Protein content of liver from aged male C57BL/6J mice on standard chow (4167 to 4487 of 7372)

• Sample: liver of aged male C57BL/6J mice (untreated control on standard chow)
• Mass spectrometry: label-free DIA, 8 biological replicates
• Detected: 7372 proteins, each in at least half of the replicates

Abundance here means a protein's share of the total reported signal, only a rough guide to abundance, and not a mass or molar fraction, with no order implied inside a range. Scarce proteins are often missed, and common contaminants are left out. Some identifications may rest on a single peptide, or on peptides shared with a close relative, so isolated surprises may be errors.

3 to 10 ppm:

| gene name | name |
| --- | --- |
| Abcg5 | ATP-binding cassette sub-family G member 5 |
| Abcg8 | ATP-binding cassette sub-family G member 8 |
| Abhd4 | (Lyso)-N-acylphosphatidylethanolamine lipase |
| Abhd5 | 1-acylglycerol-3-phosphate O-acyltransferase ABHD5 |
| Acap2 | Arf-GAP with coiled-coil, ANK repeat and PH domain-containing protein 2 |
| Actr10 | Actin-related protein 10 |
| Adprh | ADP-ribosylhydrolase ARH1 |
| Agps | Alkyldihydroxyacetonephosphate synthase, peroxisomal |
| Akap8 | A-kinase anchor protein 8 |
| Alg11 | GDP-Man:Man(3)GlcNAc(2)-PP-Dol alpha-1,2-mannosyltransferase |
| Ank2/Afg3l2 | Ankyrin-2 |
| Ankrd27 | Ankyrin repeat domain-containing protein 27 |
| Ankzf1 | tRNA endonuclease ANKZF1 |
| Aph1a | Gamma-secretase subunit APH-1A |
| Apod | Apolipoprotein D |
| Arap1 | Arf-GAP with Rho-GAP domain, ANK repeat and PH domain-containing protein 1 |
| Arhgap5 | Rho GTPase-activating protein 5 |
| Arhgef10l | Rho guanine nucleotide exchange factor 10-like protein |
| Arhgef7 | Rho guanine nucleotide exchange factor 7 |
| Asns | Asparagine synthetase [glutamine-hydrolyzing] |
| Atg4b | Cysteine protease ATG4B |
| Atp2a3 | Sarcoplasmic/endoplasmic reticulum calcium ATPase 3 |
| Atp2b4 | Plasma membrane calcium-transporting ATPase 4 |
| Atpaf1 | ATP synthase mitochondrial F1 complex assembly factor 1 |
| Bop1 | Ribosome biogenesis protein BOP1 |
| C1galt1 | Glycoprotein-N-acetylgalactosamine 3-beta-galactosyltransferase 1 |
| C1qb | Complement C1q subcomponent subunit B |
| C1qc | Complement C1q subcomponent subunit C |
| Cab39l | Calcium-binding protein 39-like |
| Camk2a/Camk2d/Camk2g | Calcium/calmodulin-dependent protein kinase type II subunit alpha |
| Carm1 | Histone-arginine methyltransferase CARM1 |
| Cav1 | Caveolin-1 |
| Ccdc167 | Coiled-coil domain-containing protein 167 |
| Ccdc43 | Coiled-coil domain-containing protein 43 |
| Ccdc50 | Coiled-coil domain-containing protein 50 |
| Ccdc6 | Coiled-coil domain-containing protein 6 |
| Cd151 | CD151 antigen |
| Cd300lg | CMRF35-like molecule 9 |
| Cdc34 | Ubiquitin-conjugating enzyme E2 R1 |
| Cdc73 | Parafibromin |
| Cdk11b | Cyclin-dependent kinase 11B |
| Cdk2 | Cyclin-dependent kinase 2 |
| Cdk9 | Cyclin-dependent kinase 9 |
| Cebpzos | Protein CEBPZOS |
| Chka | Choline kinase alpha |
| Cnot11 | CCR4-NOT transcription complex subunit 11 |
| Cnot3 | CCR4-NOT transcription complex subunit 3 |
| Coa3 | Cytochrome c oxidase assembly factor 3 homolog, mitochondrial |
| Col12a1 | Collagen alpha-1(XII) chain |
| Col7a1 | Collagen alpha-1(VII) chain |
| Commd4 | COMM domain-containing protein 4 |
| Commd8 | COMM domain-containing protein 8 |
| Coq4 | Ubiquinone biosynthesis protein COQ4 homolog, mitochondrial |
| Coq8b | Atypical kinase COQ8B, mitochondrial |
| Cpeb4/Cpeb3/Cpeb2 | Cytoplasmic polyadenylation element-binding protein 4 |
| Crbn | Protein cereblon |
| Cstf1 | Cleavage stimulation factor subunit 1 |
| Ctif | CBP80/20-dependent translation initiation factor |
| Ctnnbl1 | Beta-catenin-like protein 1 |
| Ctr9 | RNA polymerase-associated protein CTR9 homolog |
| Ctu2 | Cytoplasmic tRNA 2-thiolation protein 2 |
| Cwf19l1 | CWF19-like protein 1 |
| Cyb5d2 | Neuferricin |
| Cybb | NADPH oxidase 2 |
| Cyp2b9/Cyp2b10 | Cytochrome P450 2B9 |
| Cyth2/Cyth1 | Cytohesin-2 |
| D17h6s53e | Uncharacterized protein C6orf47 homolog |
| Dars2 | Aspartate--tRNA ligase, mitochondrial |
| Ddx56 | Probable ATP-dependent RNA helicase DDX56 |
| Dido1 | Death-inducer obliterator 1 |
| Dis3 | Exosome complex exonuclease RRP44 |
| Dlg3/Dlg1/Dlg2 | Disks large homolog 3 |
| Dnajc22 | DnaJ homolog subfamily C member 22 |
| Dnajc25 | DnaJ homolog subfamily C member 25 |
| Dop1b | Protein DOP1B |
| Dpt | Dermatopontin |
| Efnb1 | Ephrin-B1 |
| Eloa | Elongin-A |
| Elp4 | Elongator complex protein 4 |
| Engase | Cytosolic endo-beta-N-acetylglucosaminidase |
| Eny2 | Transcription and mRNA export factor ENY2 |
| Epha7 | Ephrin type-A receptor 7 |
| Ergic2 | Endoplasmic reticulum-Golgi intermediate compartment protein 2 |
| Erlec1 | Endoplasmic reticulum lectin 1 |
| Esam | Endothelial cell-selective adhesion molecule |
| Etnk1 | Ethanolamine kinase 1 |
| Evi5 | Ecotropic viral integration site 5 protein |
| Exoc1 | Exocyst complex component 1 |
| Exoc8 | Exocyst complex component 8 |
| Exosc2 | Exosome complex component RRP4 |
| Exosc7 | Exosome complex exonuclease RRP42 |
| F5 | Coagulation factor V |
| Faim | Fas apoptotic inhibitory molecule 1 |
| Fam91a1 | Protein FAM91A1 |
| Fbxo21 | F-box only protein 21 |
| Fermt1/Fermt2 | Fermitin family homolog 1 |
| Fhit | Bis(5'-adenosyl)-triphosphatase |
| Fkbp9 | Peptidyl-prolyl cis-trans isomerase FKBP9 |
| Foxred1 | FAD-dependent oxidoreductase domain-containing protein 1 |
| Frg1 | Protein FRG1 |
| Fuca1 | Tissue alpha-L-fucosidase |
| Galnt2 | Polypeptide N-acetylgalactosaminyltransferase 2 |
| Gatb | Glutamyl-tRNA(Gln) amidotransferase subunit B, mitochondrial |
| Glmp | Glycosylated lysosomal membrane protein |
| Golga7 | Golgin subfamily A member 7 |
| Gpkow | G-patch domain and KOW motifs-containing protein |
| Gpr89 | Golgi pH regulator |
| Grcc10 | Protein C10 |
| Gsk3a | Glycogen synthase kinase-3 alpha |
| Guf1 | Translation factor Guf1, mitochondrial |
| Hdac3 | Histone deacetylase 3 |
| Heatr3 | HEAT repeat-containing protein 3 |
| Hfe | Hereditary hemochromatosis protein homolog |
| Hikeshi | Protein Hikeshi |
| Hnf1a | Hepatocyte nuclear factor 1-alpha |
| Hspbp1 | Hsp70-binding protein 1 |
| Ikbkb | Inhibitor of nuclear factor kappa-B kinase subunit beta |
| Inpp5b | Type II inositol 1,4,5-trisphosphate 5-phosphatase |
| Ipo11 | Importin-11 |
| Irak4 | Interleukin-1 receptor-associated kinase 4 |
| Irf6 | Interferon regulatory factor 6 |
| Irs1 | Insulin receptor substrate 1 |
| Isca1 | Iron-sulfur cluster assembly 1 homolog, mitochondrial |
| Itgb2 | Integrin beta-2 |
| Iws1 | Protein IWS1 homolog |
| Kdelr2 | ER lumen protein-retaining receptor 2 |
| Kif3b | Kinesin-like protein KIF3B |
| Klhdc7a | Kelch domain-containing protein 7A |
| Kptn | KICSTOR complex protein kaptin |
| Krt7 | Keratin, type II cytoskeletal 7 |
| Kti12 | Protein KTI12 homolog |
| Ktn1 | Kinectin |
| Lama1 | Laminin subunit alpha-1 |
| Lamb1 | Laminin subunit beta-1 |
| Lemd2 | LEM domain-containing protein 2 |
| Lgals4 | Galectin-4 |
| Lipe | Hormone-sensitive lipase |
| Lnpep | Leucyl-cystinyl aminopeptidase |
| Man1b1 | Endoplasmic reticulum mannosyl-oligosaccharide 1,2-alpha-mannosidase |
| Map4k5 | Mitogen-activated protein kinase kinase kinase kinase 5 |
| Me2 | NAD-dependent malic enzyme, mitochondrial |
| Mfap1a/Mfap1b | Microfibrillar-associated protein 1A |
| Mlst8 | Target of rapamycin complex subunit LST8 |
| Mpeg1 | Macrophage-expressed gene 1 protein |
| Mrps12 | Small ribosomal subunit protein uS12m |
| Msr1 | Macrophage scavenger receptor types I and II |
| Mvb12a | Multivesicular body subunit 12A |
| Myl4/Myl3 | Myosin light chain 4 |
| Mylk3/Mylk2 | Myosin light chain kinase 3 |
| Napb/Napa | Beta-soluble NSF attachment protein |
| Ndrg3 | Protein NDRG3 |
| Ndst1 | Bifunctional heparan sulfate N-deacetylase/N-sulfotransferase 1 |
| Nelfb | Negative elongation factor B |
| Nelfe | Negative elongation factor E |
| Nfkb1 | Nuclear factor NF-kappa-B p105 subunit |
| Nlrp6 | NACHT, LRR and PYD domains-containing protein 6 |
| Nostrin | Nostrin |
| Nr2c2/Nr2c1 | Nuclear receptor subfamily 2 group C member 2 |
| Nrbp2 | Nuclear receptor-binding protein 2 |
| Nt5dc1 | 5'-nucleotidase domain-containing protein 1 |
| Ntpcr | Cancer-related nucleoside-triphosphatase homolog |
| Nudt18 | 8-oxo-dGDP phosphatase NUDT18 |
| Nudt3 | Diphosphoinositol polyphosphate phosphohydrolase 1 |
| Nup160 | Nuclear pore complex protein Nup160 |
| Nup58 | Nucleoporin p58/p45 |
| Ocln | Occludin |
| Osbpl2/Osbpl1a | Oxysterol-binding protein-related protein 2 |
| Paip2b/Paip2 | Polyadenylate-binding protein-interacting protein 2B |
| Parn | Poly(A)-specific ribonuclease PARN |
| Parp10 | Protein mono-ADP-ribosyltransferase PARP10 |
| Pars2 | Probable proline--tRNA ligase, mitochondrial |
| Pbdc1 | Protein PBDC1 |
| Pdlim7 | PDZ and LIM domain protein 7 |
| Pelp1 | Proline-, glutamic acid- and leucine-rich protein 1 |
| Pex10 | Peroxisome biogenesis factor 10 |
| Phka1 | Phosphorylase b kinase regulatory subunit alpha, skeletal muscle isoform |
| Phospho1 | Phosphoethanolamine/phosphocholine phosphatase |
| Phykpl | 5-phosphohydroxy-L-lysine phospho-lyase |
| Pigu | GPI-anchor transamidase component PIGU |
| Pik3c2a | Phosphatidylinositol 4-phosphate 3-kinase C2 domain-containing subunit alpha |
| Pik3r1 | Phosphatidylinositol 3-kinase regulatory subunit alpha |
| Pip4k2c | Phosphatidylinositol 5-phosphate 4-kinase type-2 gamma |
| Plekha7 | Pleckstrin homology domain-containing family A member 7 |
| Plekhf1 | Pleckstrin homology domain-containing family F member 1 |
| Plekhf2 | Pleckstrin homology domain-containing family F member 2 |
| Plin5 | Perilipin-5 |
| Plod1 | Procollagen-lysine,2-oxoglutarate 5-dioxygenase 1 |
| Plxnb1 | Plexin-B1 |
| Poglut3 | Protein O-glucosyltransferase 3 |
| Ppcdc | Phosphopantothenoylcysteine decarboxylase |
| Ppp1r14a | Protein phosphatase 1 regulatory subunit 14A |
| Ppp1r8 | Nuclear inhibitor of protein phosphatase 1 |
| Ppp2r5c | Serine/threonine-protein phosphatase 2A 56 kDa regulatory subunit gamma isoform |
| Ppp6r2 | Serine/threonine-protein phosphatase 6 regulatory subunit 2 |
| Prg4 | Proteoglycan 4 |
| Prox1 | Prospero homeobox protein 1 |
| Prpf3 | U4/U6 small nuclear ribonucleoprotein Prp3 |
| Psen1/Psen2 | Presenilin-1 |
| Psmg2 | Proteasome assembly chaperone 2 |
| Ptcd2 | Pentatricopeptide repeat-containing protein 2, mitochondrial |
| Ptprc | Receptor-type tyrosine-protein phosphatase C |
| Pum2/Pum1 | Pumilio homolog 2 |
| Pus1 | Pseudouridylate synthase 1 homolog |
| Pvalb | Parvalbumin alpha |
| Pycard | Apoptosis-associated speck-like protein containing a CARD |
| Q9D937 | Uncharacterized protein C11orf98 homolog |
| Qpctl | Glutaminyl-peptide cyclotransferase-like protein |
| Rab33b | Ras-related protein Rab-33B |
| Rab3gap1 | Rab3 GTPase-activating protein catalytic subunit |
| Rabgap1l | Rab GTPase-activating protein 1-like |
| Rabl3 | Rab-like protein 3 |
| Rapgef4 | Rap guanine nucleotide exchange factor 4 |
| Rbm26 | RNA-binding protein 26 |
| Rd3 | Protein RD3 |
| Renbp | N-acylglucosamine 2-epimerase |
| Reps1 | RalBP1-associated Eps domain-containing protein 1 |
| Retreg2 | Reticulophagy regulator 2 |
| Rhbdd1 | Rhomboid-related protein 4 |
| Rhod | Rho-related GTP-binding protein RhoD |
| Ric8a | Chaperone Ric-8A |
| Rnf40/Rnf20 | E3 ubiquitin-protein ligase BRE1B |
| Rock2 | Rho-associated protein kinase 2 |
| Rpap3 | RNA polymerase II-associated protein 3 |
| Rrm1 | Ribonucleoside-diphosphate reductase large subunit |
| Rrp1b | Ribosomal RNA processing protein 1 homolog B |
| Rtf1 | RNA polymerase-associated protein RTF1 homolog |
| Rtp3 | Receptor-transporting protein 3 |
| Rxra | Retinoic acid receptor RXR-alpha |
| S100a8 | Protein S100-A8 |
| Sbf1 | Myotubularin-related protein 5 |
| Scel | Sciellin |
| Scyl1 | N-terminal kinase-like protein |
| Sdhaf2 | Succinate dehydrogenase assembly factor 2, mitochondrial |
| Sdr42e1 | Short-chain dehydrogenase/reductase family 42E member 1 |
| Selenow | Selenoprotein W |
| Serpine2 | Glia-derived nexin |
| Sft2d3 | Vesicle transport protein SFT2C |
| Shroom2 | Protein Shroom2 |
| Sin3a | Paired amphipathic helix protein Sin3a |
| Skt | Sickle tail protein |
| Slc25a19 | Mitochondrial thiamine pyrophosphate carrier |
| Slc25a32 | Solute carrier family 25 member 32 |
| Slc25a46 | Mitochondrial outer membrane protein SLC25A46 |
| Slc30a9 | Proton-coupled zinc antiporter SLC30A9, mitochondrial |
| Slc44a1 | Choline transporter-like protein 1 |
| Slc44a2 | Choline transporter-like protein 2 |
| Slc6a6/Slc6a13/Slc6a12 | Sodium- and chloride-dependent taurine transporter |
| Smad2 | Mothers against decapentaplegic homolog 2 |
| Smpd1 | Sphingomyelin phosphodiesterase |
| Snrnp35 | U11/U12 small nuclear ribonucleoprotein 35 kDa protein |
| Snx15 | Sorting nexin-15 |
| Sp100 | Nuclear autoantigen Sp-100 |
| Sppl2a | Signal peptide peptidase-like 2A |
| Srpk1 | SRSF protein kinase 1 |
| Srpk2/Srpk1 | SRSF protein kinase 2 |
| St3gal5 | Lactosylceramide alpha-2,3-sialyltransferase |
| St6gal1 | Beta-galactoside alpha-2,6-sialyltransferase 1 |
| St6galnac1 | Alpha-N-acetylgalactosaminide alpha-2,6-sialyltransferase 1 |
| Stab1 | Stabilin-1 |
| Stambp | STAM-binding protein |
| Stard13 | StAR-related lipid transfer protein 13 |
| Stat6 | Signal transducer and transcription activator 6 |
| Stk16 | Serine/threonine-protein kinase 16 |
| Stk25 | Serine/threonine-protein kinase 25 |
| Stmn1 | Stathmin |
| Strip1 | Striatin-interacting protein 1 |
| Stx6 | Syntaxin-6 |
| Supt6h | Transcription elongation factor SPT6 |
| Sympk | Symplekin |
| Synj1 | Synaptojanin-1 |
| Tacc1 | Transforming acidic coiled-coil-containing protein 1 |
| Tbc1d20 | TBC1 domain family member 20 |
| Tbc1d5 | TBC1 domain family member 5 |
| Tbce | Tubulin-specific chaperone E |
| Tdrd7 | Tudor domain-containing protein 7 |
| Tgtp2/Tgtp1 | T-cell-specific guanine nucleotide triphosphate-binding protein 2 |
| Thoc2 | THO complex subunit 2 |
| Thy1 | Thy-1 membrane glycoprotein |
| Tmem129 | E3 ubiquitin-protein ligase TM129 |
| Tmem176b | Transmembrane protein 176B |
| Tmem220 | Transmembrane protein 220 |
| Tmem223 | Transmembrane protein 223 |
| Tmprss6 | Transmembrane protease serine 6 |
| Tmtc3 | Protein O-mannosyl-transferase TMTC3 |
| Tom1l1 | TOM1-like protein 1 |
| Trappc1 | Trafficking protein particle complex subunit 1 |
| Trappc13 | Trafficking protein particle complex subunit 13 |
| Trim30a | Tripartite motif-containing protein 30A |
| Trim56 | E3 ubiquitin-protein ligase TRIM56 |
| Trmu | Mitochondrial tRNA-specific 2-thiouridylase 1 |
| Tsc2 | Tuberin |
| Tspan7 | Tetraspanin-7 |
| Tsr1 | Pre-rRNA-processing protein TSR1 homolog |
| Txndc9 | Thioredoxin domain-containing protein 9 |
| Tymp | Thymidine phosphorylase |
| Tyw1 | S-adenosyl-L-methionine-dependent tRNA 4-demethylwyosine synthase TYW1 |
| Ube2b | Ubiquitin-conjugating enzyme E2 B |
| Ube2q1 | Ubiquitin-conjugating enzyme E2 Q1 |
| Ubxn6 | UBX domain-containing protein 6 |
| Uevld | Ubiquitin-conjugating enzyme E2 variant 3 |
| Unc119b/Unc119 | Protein unc-119 homolog B |
| Uqcc2 | Ubiquinol-cytochrome c reductase complex assembly factor 2 |
| Uvrag | UV radiation resistance-associated protein |
| Vav2 | Guanine nucleotide exchange factor VAV2 |
| Vps18 | Vacuolar protein sorting-associated protein 18 homolog |
| Vps26c | Vacuolar protein sorting-associated protein 26C |
| Vps33b | Vacuolar protein sorting-associated protein 33B |
| Vti1a | Vesicle transport through interaction with t-SNAREs homolog 1A |
| Wapl | Wings apart-like protein homolog |
| Was | Actin nucleation-promoting factor WAS |
| Wdr12 | Ribosome biogenesis protein WDR12 |
| Wdr44 | WD repeat-containing protein 44 |
| Wdtc1 | WD and tetratricopeptide repeats protein 1 |
| Wnk1 | Serine/threonine-protein kinase WNK1 |
| Wrnip1 | ATPase WRNIP1 |
| Xpo5 | Exportin-5 |
| Xrcc1 | DNA repair protein XRCC1 |
| Ythdf2 | YTH domain-containing family protein 2 |
| Zfp36l1 | mRNA decay activator protein ZFP36L1 |
| Znrf2 | E3 ubiquitin-protein ligase ZNRF2 |
| Zw10 | Centromere/kinetochore protein zw10 homolog |